## B2RAQ8 Carnitine O-palmitoyltransferase in Homo sapiens

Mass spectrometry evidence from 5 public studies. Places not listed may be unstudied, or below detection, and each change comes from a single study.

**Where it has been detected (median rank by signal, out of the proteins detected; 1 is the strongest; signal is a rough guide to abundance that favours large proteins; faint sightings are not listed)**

- T24 cells | no. 1200 of 5700 (1 study)
- coronary artery smooth muscle cells | no. 1600 of 3600 (2 studies, 1500 to 1700)

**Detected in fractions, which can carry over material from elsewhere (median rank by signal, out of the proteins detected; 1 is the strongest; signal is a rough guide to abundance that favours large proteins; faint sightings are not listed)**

- monocyte-derived macrophages, cell surface | no. 88 of 890 (1 study)

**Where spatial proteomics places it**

- endoplasmic reticulum | HEK293 cells